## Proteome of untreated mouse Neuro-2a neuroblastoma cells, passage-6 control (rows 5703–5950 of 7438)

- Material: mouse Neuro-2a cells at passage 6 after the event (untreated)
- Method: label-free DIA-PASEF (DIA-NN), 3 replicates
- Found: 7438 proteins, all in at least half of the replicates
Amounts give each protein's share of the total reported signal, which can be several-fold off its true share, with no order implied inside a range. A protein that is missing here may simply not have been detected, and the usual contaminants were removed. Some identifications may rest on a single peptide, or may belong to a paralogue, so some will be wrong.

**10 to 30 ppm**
symbol	protein id	name
4931406C07Rik	Q91V76	Ester hydrolase C11orf54 homolog
5730455P16Rik	Q9CYI0	Protein Njmu-R1
Aasdhppt	Q9CQF6	L-aminoadipate-semialdehyde dehydrogenase-phosphopantetheinyl transferase
Acbd4	A2AHR2	Acyl-Coenzyme A-binding domain-containing 4
Actr6	Q9D864	Actin-related protein 6
Adck1	Q9D0L4	AarF domain-containing protein kinase 1
Adck5	Q80V03	Uncharacterized aarF domain-containing protein kinase 5
Adgrl1	Q80TR1	Adhesion G protein-coupled receptor L1
Adi1	Q99JT9	Acireductone dioxygenase
Agrn	M0QWP1	Agrin
Ahi1	Q8K3E5	Jouberin
Ahnak2	A0A7N9VR94	AHNAK nucleoprotein 2
Aldh16a1	Q571I9	Aldehyde dehydrogenase family 16 member A1
Ankrd28	Q505D1	Serine/threonine-protein phosphatase 6 regulatory ankyrin repeat subunit A
Ano8	Q6PB70	Anoctamin-8
Aplf	Q9D842	Aprataxin and PNK-like factor
Apol10b	G3X9K7	Apolipoprotein L 10B
Arhgef18	Q6P9R4	Rho guanine nucleotide exchange factor 18
Arl2bp	Q9D385	ADP-ribosylation factor-like protein 2-binding protein
Arl6	O88848	ADP-ribosylation factor-like protein 6
Arrb1	Q8BWG8	Beta-arrestin-1
Atf7ip	Q7TT18	Activating transcription factor 7-interacting protein 1
Atg13	Q91YI1	Autophagy-related protein 13
Atn1	O35126	Atrophin-1
B3GNT2	Q9Z222	N-acetyllactosaminide beta-1,3-N-acetylglucosaminyltransferase 2
Bbc3	Q99ML1	Bcl-2-binding component 3
Bloc1s5	Q8R015	Biogenesis of lysosome-related organelles complex 1 subunit 5
Bmal2	Q2VPD4	Basic helix-loop-helix ARNT-like protein 2
Bod1	Q5SQY2	Biorientation of chromosomes in cell division protein 1
Brip1	Q5SXJ3	Fanconi anemia group J protein homolog
Camsap3	Q80VC9	Calmodulin-regulated spectrin-associated protein 3
Casp8ap2	Q9WUF3	CASP8-associated protein 2
Casp9	Q8C3Q9	Caspase-9
Cdh23	Q99PF4	Cadherin-23
Cdr2	P97817	Cerebellar degeneration-related protein 2
Cenpw	Q3URR0	Centromere protein W
Cenpx	Q8C4X1	Centromere protein X
Cep43	Q66JX5	Centrosomal protein 43
Cercam	A3KGW5	Inactive glycosyltransferase 25 family member 3
Cfap418	Q3UJP5	Cilia- and flagella-associated protein 418
Chchd4	Q8VEA4	Mitochondrial intermembrane space import and assembly protein 40
Chd9	Q8BYH8	Chromodomain-helicase-DNA-binding protein 9
Chek1	O35280	Serine/threonine-protein kinase Chk1
Chrna3	Q8R4G9	Neuronal acetylcholine receptor subunit alpha-3
Clmn	Q8C5W0	Calmin
Cntrob	Q8CB62	Centrobin
Cog8	Q9JJA2	Conserved oligomeric Golgi complex subunit 8
Commd8	Q9CZG3	COMM domain-containing protein 8
Coro2a	Q8C0P5	Coronin-2A
Cox19	Q8K0C8	Cytochrome c oxidase assembly protein COX19
Cpsf4	E0CXT7	Cleavage and polyadenylation specificity factor subunit 4
Crb2	Q80YA8	Protein crumbs homolog 2
Ctdsp1	P58466	Carboxy-terminal domain RNA polymerase II polypeptide A small phosphatase 1
Ctso	Q8BM88	Cathepsin O
Cxxc4	M0QWU0	CXXC-type zinc finger protein 4
Daxx	Q3UKR0	Death domain-associated protein 6
Ddit3	P35639	DNA damage-inducible transcript 3 protein
Decr2	Q9WV68	Peroxisomal 2,4-dienoyl-CoA reductase [(3E)-enoyl-CoA-producing]
Deptor	Q570Y9	DEP domain-containing mTOR-interacting protein
Dhrs13	Q5SS80	Dehydrogenase/reductase SDR family member 13
Dip2b	Q3UH60	Disco-interacting protein 2 homolog B
Dnajb3	O35723	DnaJ homolog subfamily B member 3
Dnajb9	Q9QYI6	DnaJ homolog subfamily B member 9
Dpf1	Q9QX66	Zinc finger protein neuro-d4
Dph2	Q9CR25	2-(3-amino-3-carboxypropyl)histidine synthase subunit 2
Dpysl5	Q9EQF6	Dihydropyrimidinase-related protein 5
Dtd2	Q8BHA3	D-aminoacyl-tRNA deacylase 2
E2f8	Q58FA4	Transcription factor E2F8
Ecsit	A0A0R4J174	Evolutionarily conserved signaling intermediate in Toll pathway, mitochondrial
Edem1	Q925U4	ER degradation-enhancing alpha-mannosidase-like protein 1
Efl1	Q8C0D5	Elongation factor-like GTPase 1
Egr1	P08046	Early growth response protein 1
Elp5	Q99L85	Elongator complex protein 5
Ercc6	F8VPZ5	DNA excision repair protein ERCC-6
Ext1	P97464	Exostosin-1
Eya3	P97480	Protein phosphatase EYA3
Faah	O08914	Fatty-acid amide hydrolase 1
Fam186b	D3Z420	Family with sequence similarity 186, member B
Fam193a	Q8CGI1	Protein FAM193A
Fastkd5	Q7TMV3	FAST kinase domain-containing protein 5, mitochondrial
Fbxw11	Q5SRY7	F-box/WD repeat-containing protein 11
Fer/Fes	P70451	Tyrosine-protein kinase Fer
Foxp3	Q99JB6	Forkhead box protein P3
Gab2	Q9Z1S8	GRB2-associated-binding protein 2
Galk2	Q68FH4	N-acetylgalactosamine kinase
Galnt3	P70419	Polypeptide N-acetylgalactosaminyltransferase 3
Garnl3	Q3V0G7	GTPase-activating Rap/Ran-GAP domain-like protein 3
Gas6	Q61592	Growth arrest-specific protein 6
Gatd1	Q8BFQ8	Glutamine amidotransferase-like class 1 domain-containing protein 1
Gcfc2	Q8BKT3	Intron Large complex component GCFC2
Gdap2	Q9DBL2	Ganglioside-induced differentiation-associated protein 2
Gid8	Q9D7M1	Glucose-induced degradation protein 8 homolog
Git2	Q9JLQ2	ARF GTPase-activating protein GIT2
Gmeb1	Q9JL60	Glucocorticoid modulatory element-binding protein 1
Gmppb	Q8BTZ7	Mannose-1-phosphate guanylyltransferase catalytic subunit beta
Gnptab	Q69ZN6	N-acetylglucosamine-1-phosphotransferase subunits alpha/beta
Golph3l	Q8R088	Golgi phosphoprotein 3-like
Gpank1	Q61858	G patch domain and ankyrin repeat-containing protein 1
Gpr108	Q91WD0	Protein GPR108
Gprasp3	Q6PB60	G protein-coupled receptor associated sorting protein 3
Gss	P51855	Glutathione synthetase
Gtf2h1	Q9DBA9	General transcription factor IIH subunit 1
Gtpbp8	Q9CY28	GTP-binding protein 8
Guf1	Q8C3X4	Translation factor Guf1, mitochondrial
Herc4	Q6PAV2	Probable E3 ubiquitin-protein ligase HERC4
Hikeshi	Q9DD02	Protein Hikeshi
Hip1r	Q9JKY5	Huntingtin-interacting protein 1-related protein
Hsf1	P38532	Heat shock factor protein 1
Ift22	Q9DAI2	Intraflagellar transport protein 22 homolog
Ift27	Q9D0P8	Intraflagellar transport protein 27 homolog
Ikbkg	O88522	NF-kappa-B essential modulator
Insig2	Q91WG1	Insulin-induced gene 2 protein
Iqgap3	F8VQ29	IQ motif-containing GTPase-activating protein 3
Irgq	Q8VIM9	Immunity-related GTPase family Q protein
Itga3	Q62470	Integrin alpha-3
Kansl1	Q80TG1	KAT8 regulatory NSL complex subunit 1
Keap1	Q9Z2X8	Kelch-like ECH-associated protein 1
Kif15	Q6P9L6	Kinesin-like protein KIF15
Kif23	A0A1L1SRP4	Kinesin-like protein
Kmt2e	Q3UG20	Inactive histone-lysine N-methyltransferase 2E
Lgals3	P16110	Galectin-3
Lingo2/Lingo1	Q3URE9	Leucine-rich repeat and immunoglobulin-like domain-containing nogo receptor-interacting protein 2
Lrch3/Lrch1	Q8BVU0	DISP complex protein LRCH3
Lrp12	Q8BUJ9	Low-density lipoprotein receptor-related protein 12
Mab21l2/Mab21l1	Q8BPP1	Protein mab-21-like 2
Macrod1	Q922B1	ADP-ribose glycohydrolase MACROD1
Map9	Q3TRR0	Microtubule-associated protein 9
Mapk10	Q61831	Mitogen-activated protein kinase 10
Mastl	Q8C0P0	Serine/threonine-protein kinase greatwall
Mcrip2	Q9CQB2	MAPK regulated corepressor interacting protein 2
Med12	A2AGH6	Mediator of RNA polymerase II transcription subunit 12
Med16	Q6PGF3	Mediator of RNA polymerase II transcription subunit 16
Metap1d	Q9CPW9	Methionine aminopeptidase 1D, mitochondrial
Mex3c/Mex3d/Mex3b	Q05A36	RNA-binding E3 ubiquitin-protein ligase MEX3C
Mgat1	P27808	Alpha-1,3-mannosyl-glycoprotein 2-beta-N-acetylglucosaminyltransferase
Miga1	Q4QQM5	Mitoguardin 1
Mnt	O08789	Max-binding protein MNT
Mon1b	Q8BMQ8	Vacuolar fusion protein MON1 homolog B
Mpv17	P19258	Mitochondrial inner membrane protein Mpv17
Msantd2	Q6NZR2	Myb/SANT-like DNA-binding domain-containing protein 2
Mvd	Q99JF5	Diphosphomevalonate decarboxylase
Mybl2	P48972	Myb-related protein B
Myh1/Myh4/Myh2	Q5SX40	Myosin-1
Myl6b	Q8CI43	Myosin light chain 6B
Ndfip1	Q8R0W6	NEDD4 family-interacting protein 1
Nebl	Q9DC07	LIM zinc-binding domain-containing Nebulette
Nek9	Q8K1R7	Serine/threonine-protein kinase Nek9
Neu1	O35657	Sialidase-1
Nkiras2	Q9CR56	NF-kappa-B inhibitor-interacting Ras-like protein 2
Nmi	O35309	N-myc-interactor
Notch2	O35516	Neurogenic locus notch homolog protein 2
Odf2	A3KGV1	Outer dense fiber protein 2
Ostc	Q78XF5	Oligosaccharyltransferase complex subunit OSTC
P2rx3	Q3UR32	P2X purinoceptor 3
Pcdhgb1	Q91XX8	Protocadherin gamma B1
Pdpk1	Q9Z2A0	3-phosphoinositide-dependent protein kinase 1
Pex12	Q8VC48	Peroxisome assembly protein 12
Pex5	O09012	Peroxisomal targeting signal 1 receptor
Pimreg	Q8BFY7	Protein PIMREG
Pja2	Q80U04	E3 ubiquitin-protein ligase Praja-2
Plekhg1	Q3UX37	Pleckstrin homology domain-containing, family G (with RhoGef domain) member 1
Plxnb3	Q9QY40	Plexin-B3
Polg2	Q9QZM2	DNA polymerase subunit gamma-2
Ppm1d	Q9QZ67	Protein phosphatase 1D
Prcp	Q7TMR0	Lysosomal Pro-X carboxypeptidase
Prr11	Q8BHE0	Proline-rich protein 11
Prune1	Q8BIW1	Exopolyphosphatase PRUNE1
Psmg4	P0C7N9	Proteasome assembly chaperone 4
Ptk7	Q8BKG3	Inactive tyrosine-protein kinase 7
Ptpra	P18052	Receptor-type tyrosine-protein phosphatase alpha
Ptprn	Q60673	Receptor-type tyrosine-protein phosphatase-like N
Q8K2W9	Q8K2W9	Uncharacterized protein C14orf93 homolog
QNG1	G3X8U3	Queuosine 5'-phosphate N-glycosylase/hydrolase
Qser1	A0A338P6K9	Glutamine and serine-rich protein 1
Ralgps2	Q9ERD6	Ras-specific guanine nucleotide-releasing factor RalGPS2
Rasa1	E9PYG6	RAS p21 protein activator 1
Recql	Q9Z129	ATP-dependent DNA helicase Q1
Reep4	Q8K072	Receptor expression-enhancing protein 4
Rfx5	Q9JL61	DNA-binding protein Rfx5
Rhou	Q9EQT3	Rho-related GTP-binding protein RhoU
Rilpl1	Q9JJC6	RILP-like protein 1
Rlig1	Q8BHN7	RNA ligase 1
rp9	P97762	Retinitis pigmentosa 9 protein homolog
Rptor	Q8K4Q0	Regulatory-associated protein of mTOR
Rsbn1l	D3Z0K6	Round spermatid basic protein 1-like
Rtkn	Q8C6B2	Rhotekin
Setdb2	Q8C267	Histone-lysine N-methyltransferase SETDB2
Sirt1	Q923E4	NAD-dependent protein deacetylase sirtuin-1
Slc25a28	Q8R0Z5	Mitoferrin-2
Slc29a3	Q99P65	Equilibrative nucleoside transporter 3
Slc30a5	Q8R4H9	Proton-coupled zinc antiporter SLC30A5
Slc7a11	Q9WTR6	Cystine/glutamate transporter
Slc9a6	A1L3P4	Sodium/hydrogen exchanger 6
Snrnp25	Q8VIK1	U11/U12 small nuclear ribonucleoprotein 25 kDa protein
Sorbs1	A0A286YD34	Sorbin and SH3 domain-containing protein 1
Sp6	Q9ESX2	Transcription factor Sp6
Spock2	Q9ER58	Testican-2
Spop	Q6ZWS8	Speckle-type POZ protein
Spred2	Q924S7	Sprouty-related, EVH1 domain-containing protein 2
Spry4	Q9WTP2	Protein sprouty homolog 4
Spryd3	E9Q9B3	SPRY domain-containing 3
Sqor	Q9R112	Sulfide:quinone oxidoreductase, mitochondrial
Srrm3	Q80WV7	Serine/arginine repetitive matrix protein 3
Ss18l2	Q9D174	SS18-like protein 2
Ssbp1	Q8R2K3	Single-stranded DNA-binding protein
Stard10	Q9JMD3	START domain-containing protein 10
Stk10	O55098	Serine/threonine-protein kinase 10
Stk11ip	Q3TAA7	Serine/threonine-protein kinase 11-interacting protein
Stk16	O88697	Serine/threonine-protein kinase 16
Taf1d	Q9D4V4	TATA box-binding protein-associated factor RNA polymerase I subunit D
Tal1	P22091	T-cell acute lymphocytic leukemia protein 1 homolog
Tcof1	H3BIX0	Treacle protein
Telo2	Q9DC40	Telomere length regulation protein TEL2 homolog
Tfcp2	Q9ERA0	Alpha-globin transcription factor CP2
Thtpa	Q8JZL3	Thiamine-triphosphatase
Timm22	Q9CQ85	Mitochondrial import inner membrane translocase subunit Tim22
Tjap1	Q9DCD5	Tight junction-associated protein 1
Tlk1	Q8C0V0	Serine/threonine-protein kinase tousled-like 1
Tmem237	Q3V0J1	Transmembrane protein 237
Tmem63a	Q91YT8	Mechanosensitive cation channel TMEM63A
Tp53bp2	Q8CG79	Apoptosis-stimulating of p53 protein 2
Tpmt	O55060	Thiopurine S-methyltransferase
Traf4	Q61382	TNF receptor-associated factor 4
Trappc1	Q5NCF2	Trafficking protein particle complex subunit 1
Trappc10	Q3TLI0	Trafficking protein particle complex subunit 10
Trmt11	Q9CWH5	tRNA (guanine(10)-N(2))-methyltransferase TRMT11
Tsc1	Q9EP53	Hamartin
Ttf1	Q62187	Transcription termination factor 1
Tulp3	O88413	Tubby-related protein 3
Txnrd3	Q99MD6	Thioredoxin reductase 3
Ubxn6	Q99PL6	UBX domain-containing protein 6
Unc93b1	Q8VCW4	Protein unc-93 homolog B1
Urod	P70697	Uroporphyrinogen decarboxylase
Usp20	Q8C6M1	Ubiquitin carboxyl-terminal hydrolase 20
Vgll4	Q80V24	Transcription cofactor vestigial-like protein 4
Vps39	Q8R5L3	Vam6/Vps39-like protein
Wasf3	Q8VHI6	Actin-binding protein WASF3
Wdr44	Q6NVE8	WD repeat-containing protein 44
Wdr91	Q7TMQ7	WD repeat-containing protein 91
Wipi2	Q80W47	WD repeat domain phosphoinositide-interacting protein 2
Ypel5	P62700	Protein yippee-like 5
Zbtb11	G5E8B9	Zinc finger and BTB domain-containing protein 11
Zbtb17	Q60821	Zinc finger and BTB domain-containing protein 17
Zcchc17	Q9ESX4	Zinc finger CCHC domain-containing protein 17
Zfc3h1	B2RT41	Zinc finger, C3H1-type-containing
Zgpat	Q8VDM1	Zinc finger CCCH-type with G patch domain-containing protein
Zmat5	Q9CQR5	Zinc finger matrin-type protein 5
Zng1	Q8VEH6	Zinc-regulated GTPase metalloprotein activator 1